Title: dlc-1 (Dynein light chain 1, cytoplasmic), Caenorhabditis elegans [Q22799]

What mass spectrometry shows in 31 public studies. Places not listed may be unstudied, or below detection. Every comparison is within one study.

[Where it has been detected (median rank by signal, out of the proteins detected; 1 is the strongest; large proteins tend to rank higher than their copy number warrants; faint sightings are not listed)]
- adult worm; rank 220 of 2100 (1 study)
- embryo; rank 370 of 1900 (1 study)
- whole body; rank 620 of 5100 (8 studies, middle half 530 to 1100)
- whole worm; rank 330 of 1400 (1 study)
- young adult; rank 680 of 4900 (3 studies, 450 to 2600)
- whole organism; rank 720 of 4500 (5 studies, 620 to 950)
- gonad; rank 620 of 2500 (1 study)
- dauer larva; rank 750 of 3100 (1 study)
- gravid adult; rank 810 of 3400 (1 study)
- larva; rank 830 of 3300 (1 study)
- whole animal; rank 1200 of 4700 (4 studies, 680 to 2300)
- L4 larva; rank 1200 of 3800 (2 studies, 780 to 1600)
- intestine; rank 970 of 2100 (1 study)

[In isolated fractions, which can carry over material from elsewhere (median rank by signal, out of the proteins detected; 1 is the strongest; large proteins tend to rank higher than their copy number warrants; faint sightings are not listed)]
- whole-animal lysate, soluble fraction; rank 800 of 4000 (1 study)
- whole animal, insoluble fraction; rank 920 of 3900 (1 study)

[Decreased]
- whole day 5 adult Caenorhabditis elegans worms; rpn-6 RNAi vs empty vector RNAi: 3.3× (n=3)

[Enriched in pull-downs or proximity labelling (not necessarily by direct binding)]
- immunoprecipitates from wild-type Caenorhabditis elegans at day 5 of adulthood; anti-Lys48-linked polyubiquitin IP vs anti-FLAG control IP: quantified only in K48 polyUb IP (n=3)
- streptavidin bead pull-downs from gravid adult Caenorhabditis elegans lysate; unmodified C RNA bait vs beads only: quantified only in unmodified C (n=3)
- streptavidin pull-downs from whole-worm lysates of Caenorhabditis elegans; SUTU-7::TurboID pull-down vs rab-3 promoter TurboID control pull-down: 4.7× (n=3)

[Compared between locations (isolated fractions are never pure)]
- Caenorhabditis elegans; gonad vs intestine, single-worm tissue: 2.1× higher (n=6)
- Caenorhabditis elegans; gonad vs intestine, tissue pooled from five worms: 1.9× higher (n=4)